== PPP1R3A (Protein phosphatase 1 regulatory subunit 3A), Homo sapiens ==

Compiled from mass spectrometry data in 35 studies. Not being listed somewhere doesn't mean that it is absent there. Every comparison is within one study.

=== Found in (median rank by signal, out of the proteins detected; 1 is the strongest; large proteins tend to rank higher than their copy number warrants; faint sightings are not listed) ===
• type 2 skeletal muscle fibers	rank 430 of 1900 (1 study)
• skeletal muscle fibers	rank 500 of 2200 (7 studies, 360 to 970)
• soleus muscle	rank 1100 of 4700 (2 studies, 980 to 1100)
• type 1 skeletal muscle fibers	rank 680 of 1900 (1 study)
• heart left ventricle	rank 1200 of 5500 (3 studies, 1000 to 3000)
• skeletal muscle	rank 770 of 2100 (13 studies, middle half 570 to 990)
• muscle-tendon tissue	rank 980 of 3000 (1 study)
• right atrium	rank 2400 of 5200 (2 studies, 2100 to 2600)
• interventricular septum	rank 2400 of 5400 (1 study)
• left ventricle	rank 2800 of 6200 (3 studies, 2400 to 3000)
• left atrium	rank 2700 of 5300 (1 study)
• right atrial appendage	rank 2700 of 3900 (1 study)
• myocardium	rank 3700 of 6000 (1 study)
• cardiac organoids	rank 4000 of 6600 (1 study)

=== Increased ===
• day 60 vs day 5 of maturation, wild type, in human iPSC-derived cardiomyocytes: 17× (n=3)

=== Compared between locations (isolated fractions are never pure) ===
• fast-twitch vs slow-twitch fibers, before training, in Homo sapiens skeletal muscle fibers: 1.6× higher (n=5)
• type 2 vs type 1 fibres, before training, in Homo sapiens: 1.7× higher (n=4)

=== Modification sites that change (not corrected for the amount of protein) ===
• S46 phosphorylation (Q16821): advanced heart failure vs non-failing control, in left ventricle myocardium of adult humans: 1.6× lower (n=8)